**yqhA – UPF0114 protein YqhA in Escherichia coli**

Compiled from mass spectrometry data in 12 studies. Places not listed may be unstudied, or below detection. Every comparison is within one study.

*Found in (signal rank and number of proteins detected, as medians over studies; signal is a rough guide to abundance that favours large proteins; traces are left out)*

* cultured cells; rank 1300 of 2100 (9 studies, middle half 1100 to 1300)

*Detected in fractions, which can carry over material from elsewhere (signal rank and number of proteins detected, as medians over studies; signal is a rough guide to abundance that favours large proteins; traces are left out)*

* cultured cells, membrane vesicles, gradient fraction 6; rank 440 of 2000 (1 study)
* cultured cells, membrane vesicles, gradient fraction 5; rank 440 of 2000 (1 study)
* cultured cells, membranes; rank 490 of 2000 (1 study)
* cultured cells, membrane vesicles, gradient fraction 4; rank 520 of 2000 (1 study)
* cultured cells, membrane vesicles, gradient fraction 7; rank 550 of 2000 (1 study)

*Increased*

* editing-deficient IleRS vs wild-type IleRS, both with clpB deletion and valine added, in Escherichia coli K-12 cells: 1.5-fold (n=4)
* valine added vs no addition, editing-deficient IleRS, in Escherichia coli K-12 cells: 1.5-fold (n=4)
* corramycin (0.125x MIC) vs DMSO, in Escherichia coli ATCC 25922 cells grown in LB to early stationary phase: 1.5-fold (n=4)

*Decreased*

* 5x rnpA49 amplification vs rnpA49 parent, both at 40 C, in Escherichia coli K-12 MG1655 cultures: 2.1-fold (n=2)